Proteins extracted from raw unpolished quinoa seeds (Chenopodium quinoa, Salcedo variety) grown under conventional farming (rows 1–297 of 1485)

White quinoa seeds of the Salcedo variety were grown in coastal Peru with mineral fertilizer (urea, diammonium phosphate and potassium chloride) and analysed unpolished, so the pericarp is still attached. Proteins were dissolved in water at pH 10, recovered by precipitation at pH 5 and redissolved, then digested with trypsin and measured by label-free LC-MS/MS.

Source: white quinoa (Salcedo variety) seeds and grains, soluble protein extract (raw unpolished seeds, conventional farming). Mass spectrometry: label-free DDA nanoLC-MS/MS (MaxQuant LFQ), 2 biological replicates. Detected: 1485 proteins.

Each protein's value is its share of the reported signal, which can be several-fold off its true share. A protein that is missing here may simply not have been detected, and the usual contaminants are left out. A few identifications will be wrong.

1. XP_021768828.1 (legumin A-like) — 10%
2. XP_021752668.1 (13S globulin seed storage protein 2-like) — 10%
3. XP_021768838.1 (11S globulin seed storage protein 2-like) — 9.3%
4. XP_021770181.1 (legumin A-like) — 6.4%
5. XP_021764389.1 (vicilin-like antimicrobial peptides 2-2) — 3.2%
6. XP_021762713.1 (vicilin-like antimicrobial peptides 2-1) — 2.4%
7. XP_021716871.1 (vicilin-like antimicrobial peptides 2-1) — 2%
8. XP_021752233.1 (13S globulin seed storage protein 1-like) — 1.7%
9. XP_021746146.1 (vicilin-like seed storage protein At2g28490) — 1.3%
10. XP_021775048.1 (granule-bound starch synthase 1, chloroplastic/amyloplastic-like) — 0.93%
11. XP_021721911.1 (13S globulin seed storage protein 1-like) — 0.77%
12. YP_009380220.1 (ribulose-1,5-bisphosphate carboxylase/oxygenase large subunit (chloroplast)) — 0.77%
13. XP_021756095.1 (elongation factor 1-alpha) — 0.68%
14. XP_021732650.1 (oleosin 18.2 kDa-like) — 0.62%
15. XP_021752583.1 (1-Cys peroxiredoxin-like) — 0.58%
16. XP_021718686.1 (proteasome subunit alpha type-1-B-like) — 0.56%
17. XP_021753128.1 (peptidyl-prolyl cis-trans isomerase 1-like) — 0.55%
18. XP_021758806.1 (histone H2A) — 0.52%
19. XP_021756988.1 (1-Cys peroxiredoxin-like) — 0.5%
20. XP_021746464.1 (methionine S-methyltransferase-like) — 0.46%
21. XP_021736301.1 (glyceraldehyde-3-phosphate dehydrogenase-like) — 0.45%
22. XP_021752156.1 (oleosin 1-like) — 0.43%
23. XP_021771231.1 (histone H4) — 0.42%
24. XP_021763557.1 (ribulose bisphosphate carboxylase small chain 1, chloroplastic-like) — 0.41%
25. XP_021772961.1 (NADPH-dependent aldehyde reductase 1, chloroplastic-like) — 0.4%
26. XP_021769109.1 (17.8 kDa class I heat shock protein-like) — 0.4%
27. XP_021724363.1 (beta-amylase-like isoform X2) — 0.39%
28. XP_021742475.1 (NADPH-dependent aldehyde reductase 1, chloroplastic-like) — 0.38%
29. XP_021719256.1 (histone H3.2) — 0.38%
30. XP_021775830.1 (11-beta-hydroxysteroid dehydrogenase 1B-like) — 0.36%
31. YP_009561119.1 (ATP synthase subunit 1 (mitochondrion)) — 0.36%
32. XP_021774577.1 (probable histone H2B.1) — 0.35%
33. XP_021716953.1 (vicilin-like antimicrobial peptides 2-2) — 0.34%
34. XP_021747568.1 (antimicrobial peptide X precursor-like) — 0.33%
35. XP_021743090.1 (probable aquaporin TIP3-2) — 0.31%
36. XP_021744114.1 (17.3 kDa class II heat shock protein-like) — 0.3%
37. XP_021758543.1 (2S albumin-like) — 0.3%
38. XP_021758810.1 (thiamine thiazole synthase, chloroplastic-like) — 0.29%
39. XP_021764798.1 (fructose-bisphosphate aldolase, cytoplasmic isozyme) — 0.29%
40. XP_021760397.1 (stromal 70 kDa heat shock-related protein, chloroplastic-like) — 0.29%
41. XP_021738830.1 (oleosin 16 kDa) — 0.28%
42. XP_021750597.1 (protein synthesis inhibitor PD-S2-like) — 0.27%
43. XP_021774523.1 (elongation factor 2-like) — 0.27%
44. XP_021745792.1 (oil body-associated protein 1A-like) — 0.27%
45. XP_021763127.1 (granule-bound starch synthase 1, chloroplastic/amyloplastic-like) — 0.26%
46. XP_021726756.1 (alpha-glucosidase-like) — 0.25%
47. XP_021721762.1 (oleosin 1-like) — 0.25%
48. XP_021769148.1 (oleosin 18.2 kDa-like) — 0.25%
49. XP_021764783.1 (1,4-alpha-glucan-branching enzyme 2-2, chloroplastic/amyloplastic-like isoform X1) — 0.25%
50. XP_021731544.1 (embryogenic cell protein 40-like) — 0.24%
51. XP_021717409.1 (seed biotin-containing protein SBP65-like) — 0.24%
52. XP_021749276.1 (ruBisCO large subunit-binding protein subunit beta, chloroplastic) — 0.23%
53. XP_021729710.1 (glutathione S-transferase DHAR2-like) — 0.23%
54. XP_021722096.1 (60S acidic ribosomal protein P2-2-like) — 0.23%
55. XP_021714919.1 (heat shock cognate 70 kDa protein 2-like) — 0.23%
56. XP_021744134.1 (60S ribosomal protein L7-3-like) — 0.22%
57. XP_021755225.1 (nucleoside diphosphate kinase 1-like) — 0.21%
58. XP_021735234.1 (glycine-rich cell wall structural protein-like) — 0.21%
59. XP_021758206.1 (superoxide dismutase) — 0.2%
60. XP_021767407.1 (ubiquitin-40S ribosomal protein S27a) — 0.2%
61. XP_021716389.1 (poly) — 0.2%
62. XP_021775423.1 (glutathione S-transferase-like) — 0.19%
63. XP_021743171.1 (late embryogenesis abundant protein ECP63-like) — 0.19%
64. XP_021747589.1 (vicilin-like antimicrobial peptides 2-3) — 0.18%
65. XP_021765249.1 (oil body-associated protein 2A-like) — 0.18%
66. XP_021745722.1 (adenosylhomocysteinase-like) — 0.18%
67. XP_021766485.1 (pullulanase 1, chloroplastic-like) — 0.18%
68. XP_021770834.1 (peroxisomal fatty acid beta-oxidation multifunctional protein MFP2-like) — 0.17%
69. XP_021720893.1 (osmotin-like protein) — 0.17%
70. XP_021773311.1 (60S ribosomal protein L12-1) — 0.17%
71. XP_021766866.1 (putative lactoylglutathione lyase) — 0.17%
72. XP_021726966.1 (guanine nucleotide-binding protein subunit beta-like protein) — 0.17%
73. XP_021756489.1 (60S ribosomal protein L10) — 0.17%
74. XP_021752706.1 (dihydrolipoyl dehydrogenase, mitochondrial) — 0.17%
75. XP_021769623.1 (elongation factor 1-delta-like) — 0.16%
76. XP_021764094.1 (phosphoglycerate kinase 3, cytosolic-like) — 0.16%
77. XP_021747316.1 (60S ribosomal protein L22-3) — 0.16%
78. XP_021766478.1 (ruBisCO large subunit-binding protein subunit alpha-like) — 0.15%
79. XP_021716581.1 (40S ribosomal protein SA-like) — 0.15%
80. XP_021751685.1 (annexin D2-like) — 0.15%
81. XP_021746603.1 (vignain-like) — 0.15%
82. XP_021750653.1 (annexin-like protein RJ4) — 0.15%
83. XP_021764684.1 (50S ribosomal protein L12, chloroplastic-like) — 0.15%
84. XP_021732199.1 (1,4-alpha-glucan-branching enzyme 1, chloroplastic/amyloplastic-like) — 0.15%
85. XP_021721252.1 (5-methyltetrahydropteroyltriglutamate--homocysteine methyltransferase-like) — 0.15%
86. XP_021775867.1 (peptidyl-prolyl cis-trans isomerase 1) — 0.15%
87. XP_021758409.1 (11-beta-hydroxysteroid dehydrogenase 1B-like) — 0.15%
88. XP_021747433.1 (ATP synthase subunit beta, mitochondrial) — 0.15%
89. XP_021745077.1 (heat shock cognate protein 80) — 0.15%
90. XP_021717850.1 (vicilin-like seed storage protein At2g18540) — 0.14%
91. XP_021754463.1 (catalase-like) — 0.14%
92. XP_021726757.1 (alpha-glucosidase-like) — 0.14%
93. XP_021732018.1 (peroxiredoxin-2B-like) — 0.14%
94. XP_021763845.1 (40S ribosomal protein S12-like) — 0.14%
95. XP_021755108.1 (40S ribosomal protein S7-like) — 0.14%
96. XP_021771663.1 (alcohol dehydrogenase 1-like) — 0.14%
97. XP_021755901.1 (xylose isomerase-like) — 0.14%
98. XP_021722294.1 (sucrose synthase-like) — 0.14%
99. XP_021752847.1 (malate dehydrogenase, cytoplasmic) — 0.14%
100. XP_021763208.1 (60S ribosomal protein L18-3-like) — 0.14%
101. XP_021714796.1 (elongation factor 1-gamma 2-like) — 0.14%
102. XP_021730227.1 (40S ribosomal protein S20-2-like) — 0.13%
103. XP_021775340.1 (60S ribosomal protein L4-like) — 0.13%
104. XP_021756577.1 (uncharacterized protein LOC110721684) — 0.13%
105. XP_021763927.1 (40S ribosomal protein S9-2) — 0.13%
106. XP_021732436.1 (60S acidic ribosomal protein P0-like) — 0.13%
107. XP_021718313.1 (ketol-acid reductoisomerase, chloroplastic-like) — 0.13%
108. XP_021761628.1 (60S ribosomal protein L34-like) — 0.13%
109. XP_021771897.1 (uncharacterized GPI-anchored protein At3g06035-like) — 0.13%
110. XP_021764738.1 (60S ribosomal protein L10a) — 0.13%
111. XP_021731294.1 (aldose reductase-like) — 0.13%
112. XP_021756280.1 (40S ribosomal protein S18) — 0.12%
113. XP_021755123.1 (ribulose bisphosphate carboxylase small chain 1, chloroplastic-like) — 0.12%
114. XP_021713965.1 (60S ribosomal protein L3) — 0.12%
115. XP_021770377.1 (11 kDa late embryogenesis abundant protein-like) — 0.12%
116. XP_021746142.1 (glucose-1-phosphate adenylyltransferase small subunit, chloroplastic/amyloplastic-like) — 0.12%
117. XP_021764830.1 (enolase-like) — 0.12%
118. XP_021757390.1 (glutamine synthetase cytosolic isozyme) — 0.12%
119. XP_021768348.1 (60S ribosomal protein L13-1) — 0.12%
120. XP_021770915.1 (alpha-1,4 glucan phosphorylase L isozyme, chloroplastic/amyloplastic-like) — 0.12%
121. XP_021738644.1 (40S ribosomal protein S25-like) — 0.12%
122. XP_021743770.1 (actin-7-like) — 0.12%
123. XP_021717953.1 (antimicrobial peptide 2-like) — 0.12%
124. XP_021716118.1 (sucrose synthase-like) — 0.12%
125. XP_021715029.1 (40S ribosomal protein S3-3-like) — 0.12%
126. XP_021776463.1 (60S ribosomal protein L9-like) — 0.11%
127. XP_021757355.1 (phosphoglycerate kinase 3, cytosolic) — 0.11%
128. XP_021762602.1 (defensin-like protein) — 0.11%
129. XP_021775912.1 (60S ribosomal protein L17-2) — 0.11%
130. XP_021775399.1 (CBS domain-containing protein CBSX3, mitochondrial-like) — 0.11%
131. XP_021744069.1 (choline monooxygenase, chloroplastic) — 0.11%
132. XP_021733717.1 (40S ribosomal protein S16-like) — 0.11%
133. XP_021762826.1 (elongation factor TuA, chloroplastic-like) — 0.11%
134. XP_021759719.1 (protein disulfide-isomerase-like) — 0.11%
135. XP_021725561.1 (glucose-6-phosphate isomerase, cytosolic) — 0.11%
136. XP_021738657.1 (embryogenic cell protein 40-like) — 0.11%
137. XP_021714577.1 (dehydrin Rab18-like) — 0.11%
138. XP_021763910.1 (60S ribosomal protein L18a-2) — 0.11%
139. XP_021762430.1 (chalcone synthase-like) — 0.1%
140. XP_021766189.1 (40S ribosomal protein S19-1-like) — 0.1%
141. XP_021759077.1 (40S ribosomal protein S8-like) — 0.1%
142. XP_021719205.1 (malate dehydrogenase, mitochondrial-like) — 0.1%
143. XP_021725001.1 (60S ribosomal protein L5) — 0.1%
144. XP_021753718.1 (60S ribosomal protein L11-1) — 0.1%
145. XP_021748235.1 (60S ribosomal protein L23A) — 0.1%
146. XP_021771712.1 (putative aconitate hydratase, cytoplasmic) — 0.1%
147. XP_021757183.1 (alpha-1,4-glucan-protein synthase) — 0.1%
148. XP_021773050.1 (60S ribosomal protein L36-2-like) — 0.099%
149. XP_021756124.1 (glycine-rich cell wall structural protein 1.8-like) — 0.099%
150. XP_021722073.1 (poly) — 0.098%
151. XP_021738963.1 (eukaryotic initiation factor 4A-9-like) — 0.098%
152. XP_021752759.1 (cysteine synthase, chloroplastic/chromoplastic) — 0.097%
153. XP_021744820.1 (uncharacterized protein LOC110710786) — 0.097%
154. XP_021766528.1 (40S ribosomal protein S14-2) — 0.097%
155. XP_021772246.1 (elongation factor 1-beta 2-like) — 0.097%
156. XP_021740977.1 (40S ribosomal protein S2-4-like) — 0.097%
157. XP_021730487.1 (peroxygenase-like) — 0.096%
158. XP_021758336.1 (thioredoxin H-type 1-like) — 0.094%
159. XP_021773823.1 (phosphoenolpyruvate carboxylase 2) — 0.092%
160. XP_021737072.1 (uncharacterized protein LOC110703600) — 0.092%
161. XP_021776494.1 (glucose-1-phosphate adenylyltransferase small subunit, chloroplastic/amyloplastic) — 0.09%
162. XP_021730244.1 (outer envelope pore protein 16-2, chloroplastic-like isoform X2) — 0.09%
163. XP_021730489.1 (probable carboxylesterase 1) — 0.09%
164. XP_021732195.1 (catalase) — 0.09%
165. XP_021725179.1 (chaperonin CPN60, mitochondrial-like) — 0.089%
166. XP_021749558.1 (triosephosphate isomerase, cytosolic) — 0.089%
167. XP_021752594.1 (cysteine proteinase inhibitor 6-like) — 0.088%
168. XP_021735595.1 (glucose-1-phosphate adenylyltransferase large subunit, chloroplastic/amyloplastic) — 0.087%
169. XP_021713619.1 (UTP--glucose-1-phosphate uridylyltransferase) — 0.087%
170. XP_021769094.1 (18.3 kDa class I heat shock protein-like) — 0.086%
171. XP_021769672.1 (uncharacterized protein LOC110733904) — 0.086%
172. XP_021775935.1 (beta-glucosidase 13-like) — 0.085%
173. XP_021765383.1 (40S ribosomal protein S13-like) — 0.084%
174. XP_021736891.1 (peroxiredoxin-2B-like) — 0.083%
175. XP_021724826.1 (40S ribosomal protein S3a-like) — 0.081%
176. XP_021744949.1 (seed biotin-containing protein SBP65-like) — 0.08%
177. XP_021744729.1 (protein SLE1-like) — 0.08%
178. XP_021769149.1 (tubulin beta chain-like) — 0.08%
179. XP_021714401.1 (peamaclein-like) — 0.08%
180. XP_021765906.1 (aldose reductase-like) — 0.08%
181. XP_021771898.1 (NADPH-dependent aldehyde reductase 1, chloroplastic-like) — 0.079%
182. XP_021732234.1 (uncharacterized protein LOC110699051) — 0.078%
183. XP_021753175.1 (uncharacterized protein LOC110718615) — 0.075%
184. XP_021756788.1 (60S ribosomal protein L32-1) — 0.074%
185. XP_021751394.1 (60S ribosomal protein L26-1) — 0.073%
186. XP_021758596.1 (2S albumin-like) — 0.073%
187. XP_021766842.1 (60S ribosomal protein L15-2) — 0.072%
188. XP_021737796.1 (late embryogenesis abundant protein ECP63-like isoform X2) — 0.072%
189. XP_021769395.1 (40S ribosomal protein S11-like) — 0.072%
190. XP_021755203.1 (60S ribosomal protein L7a-2) — 0.071%
191. XP_021731505.1 (oleosin 1-like) — 0.071%
192. XP_021767393.1 (40S ribosomal protein S4-3) — 0.071%
193. XP_021766429.1 (beta-amylase-like isoform X2) — 0.071%
194. XP_021735412.1 (glutamine synthetase nodule isozyme-like) — 0.071%
195. XP_021758922.1 (reactive Intermediate Deaminase A, chloroplastic-like) — 0.071%
196. XP_021733349.1 (26S proteasome non-ATPase regulatory subunit 2 homolog A-like) — 0.07%
197. XP_021754732.1 (protein IN2-1 homolog B-like) — 0.07%
198. XP_021748337.1 (subtilisin-like protease SBT3.6) — 0.069%
199. XP_021768967.1 (caffeine synthase 1-like) — 0.069%
200. XP_021723631.1 (aspartate aminotransferase, cytoplasmic) — 0.069%
201. XP_021725718.1 (40S ribosomal protein S5-like) — 0.068%
202. XP_021775222.1 (60S ribosomal protein L19-3-like) — 0.068%
203. XP_021745851.1 (serine hydroxymethyltransferase 4) — 0.068%
204. XP_021746531.1 (60S ribosomal protein L27a-3-like) — 0.068%
205. XP_021747441.1 (eukaryotic translation initiation factor 5A-4-like) — 0.068%
206. XP_021716177.1 (osmotin-like protein) — 0.067%
207. XP_021762572.1 (uncharacterized protein LOC110727319) — 0.067%
208. XP_021765145.1 (60S ribosomal protein L24-like) — 0.067%
209. XP_021776171.1 (60S ribosomal protein L8-1) — 0.067%
210. XP_021758204.1 (40S ribosomal protein S26-1-like) — 0.067%
211. XP_021760971.1 (aldose reductase-like) — 0.066%
212. XP_021761960.1 (3-ketoacyl-CoA thiolase 2, peroxisomal-like) — 0.066%
213. XP_021743646.1 (14-3-3 protein 10-like) — 0.066%
214. XP_021767645.1 (40S ribosomal protein S28-2) — 0.066%
215. XP_021749616.1 (ruBisCO large subunit-binding protein subunit beta, chloroplastic-like) — 0.065%
216. XP_021716039.1 (4-hydroxyphenylpyruvate dioxygenase-like) — 0.065%
217. XP_021762684.1 (oleosin 16.4 kDa-like) — 0.065%
218. XP_021767221.1 (60S acidic ribosomal protein P1-like) — 0.065%
219. XP_021731883.1 (late embryogenesis abundant protein Dc3-like) — 0.065%
220. XP_021767397.1 (40S ribosomal protein S24-1) — 0.065%
221. XP_021774970.1 (luminal-binding protein) — 0.064%
222. XP_021754412.1 (14-3-3-like protein) — 0.064%
223. XP_021739675.1 (V-type proton ATPase catalytic subunit A) — 0.064%
224. XP_021726227.1 (late embryogenesis abundant protein D-29-like) — 0.064%
225. XP_021716874.1 (antimicrobial peptide X precursor-like) — 0.063%
226. XP_021771015.1 (isocitrate dehydrogenase) — 0.063%
227. XP_021761494.1 (glycine-rich RNA-binding protein 2, mitochondrial-like) — 0.062%
228. XP_021717847.1 (dehydrin DHN1-like) — 0.062%
229. XP_021761871.1 (alanine aminotransferase 2-like) — 0.062%
230. XP_021738901.1 (60S ribosomal protein L7-2) — 0.062%
231. XP_021735784.1 (60S ribosomal protein L6-like) — 0.061%
232. XP_021763297.1 (60S ribosomal protein L23) — 0.061%
233. XP_021774724.1 (guanosine nucleotide diphosphate dissociation inhibitor 2-like) — 0.06%
234. XP_021768413.1 (vacuolar-processing enzyme-like) — 0.06%
235. XP_021742050.1 (eukaryotic translation initiation factor 3 subunit B-like) — 0.059%
236. XP_021762421.1 (40S ribosomal protein S27-2) — 0.059%
237. XP_021738936.1 (17.3 kDa class II heat shock protein-like) — 0.058%
238. XP_021720919.1 (40S ribosomal protein S15a-1-like) — 0.058%
239. XP_021714483.1 (polyadenylate-binding protein 2-like) — 0.058%
240. XP_021776224.1 (heat shock 70 kDa protein, mitochondrial) — 0.057%
241. XP_021720202.1 (vignain-like) — 0.057%
242. XP_021772759.1 (calreticulin) — 0.057%
243. XP_021738617.1 (glycine-rich RNA-binding protein-like) — 0.057%
244. XP_021743068.1 (stromal 70 kDa heat shock-related protein, chloroplastic) — 0.056%
245. XP_021733126.1 (phosphoglucomutase, cytoplasmic-like) — 0.056%
246. XP_021752231.1 (peptidyl-prolyl cis-trans isomerase-like) — 0.055%
247. XP_021730553.1 (40S ribosomal protein S17-like) — 0.055%
248. XP_021764391.1 (40S ribosomal protein S29) — 0.055%
249. XP_021775937.1 (triosephosphate isomerase, chloroplastic) — 0.054%
250. XP_021719718.1 (putative lactoylglutathione lyase) — 0.054%
251. XP_021759029.1 (trigger factor-like protein TIG, Chloroplastic) — 0.054%
252. XP_021716413.1 (60S acidic ribosomal protein P2-4-like) — 0.054%
253. XP_021766382.1 (ribose-phosphate pyrophosphokinase 4) — 0.054%
254. XP_021720890.1 (probable mediator of RNA polymerase II transcription subunit 37c) — 0.053%
255. XP_021772050.1 (ADP,ATP carrier protein 1, mitochondrial-like) — 0.052%
256. XP_021769657.1 (ferritin, chloroplastic-like) — 0.052%
257. XP_021750573.1 (pyruvate kinase, cytosolic isozyme) — 0.052%
258. XP_021720641.1 (60S ribosomal protein L30) — 0.052%
259. XP_021765002.1 (alpha-glucosidase-like) — 0.052%
260. XP_021762909.1 (uncharacterized protein LOC110727639) — 0.052%
261. XP_021752910.1 (aspartyl protease AED3-like) — 0.051%
262. XP_021761516.1 (chaperone protein ClpB1) — 0.051%
263. XP_021719014.1 (betaine aldehyde dehydrogenase, chloroplastic-like) — 0.051%
264. XP_021724736.1 (beta-amylase-like) — 0.051%
265. XP_021756776.1 (heat shock 70 kDa protein-like) — 0.051%
266. XP_021769805.1 (aspartic proteinase A1-like) — 0.05%
267. XP_021722807.1 (phosphoglycerate kinase, chloroplastic-like) — 0.05%
268. XP_021733216.1 (uncharacterized protein LOC110700033 isoform X1) — 0.049%
269. XP_021765110.1 (tripeptidyl-peptidase 2-like) — 0.048%
270. XP_021744726.1 (ERBB-3 BINDING PROTEIN 1) — 0.048%
271. XP_021751652.1 (alpha-1,4 glucan phosphorylase L isozyme, chloroplastic/amyloplastic-like) — 0.047%
272. XP_021737384.1 (ATP-dependent Clp protease ATP-binding subunit ClpA homolog CD4B, chloroplastic) — 0.047%
273. XP_021718951.1 (polyamine oxidase-like) — 0.046%
274. XP_021743370.1 (60S ribosomal protein L13a-3) — 0.046%
275. XP_021766721.1 (40S ribosomal protein S10-1-like) — 0.046%
276. XP_021738005.1 (GTP-binding nuclear protein Ran-3) — 0.045%
277. XP_021752306.1 (60S ribosomal protein L14-2-like) — 0.045%
278. XP_021742577.1 (translationally-controlled tumor protein homolog) — 0.045%
279. XP_021757321.1 (tubulin alpha-1 chain) — 0.045%
280. XP_021720405.1 (40S ribosomal protein SA-like) — 0.044%
281. XP_021743575.1 (40S ribosomal protein S6-1) — 0.044%
282. XP_021738945.1 (aminopeptidase M1-like) — 0.044%
283. XP_021730073.1 (xanthoxin dehydrogenase-like) — 0.044%, detected in 1 of 2
284. XP_021756432.1 (60S ribosomal protein L37a) — 0.044%
285. XP_021764126.1 (60S ribosomal protein L35 isoform X2) — 0.044%
286. XP_021753678.1 (pyrophosphate--fructose 6-phosphate 1-phosphotransferase subunit alpha-like) — 0.044%
287. XP_021723219.1 (non-specific lipid-transfer protein-like) — 0.043%
288. XP_021740857.1 (vignain-like) — 0.043%
289. XP_021765205.1 (sorbitol dehydrogenase-like) — 0.043%
290. XP_021737441.1 (glutamate-1-semialdehyde 2,1-aminomutase, chloroplastic-like) — 0.043%
291. XP_021766855.1 (aspartic proteinase A2-like) — 0.043%
292. XP_021757241.1 (nodulin-related protein 1-like) — 0.043%
293. XP_021734682.1 (T-complex protein 1 subunit gamma-like) — 0.043%
294. XP_021741053.1 (S-formylglutathione hydrolase) — 0.043%
295. XP_021718317.1 (heat shock protein 90-5, chloroplastic-like) — 0.043%
296. XP_021755292.1 (protein IN2-1 homolog B-like) — 0.043%
297. XP_021719732.1 (aspartic proteinase A2-like) — 0.043%

Seed storage proteins lead the list: 11S/13S globulins (legumin-like), vicilin-like 7S proteins and a 2S albumin. Oil-body oleosins and granule-bound starch synthase, which binds starch, are also near the top. The method recovers proteins that dissolve in alkali and precipitate at pH 5, so it is a selective extract and not the whole seed proteome. The two replicates are repeat extractions of one seed lot, not separate plants.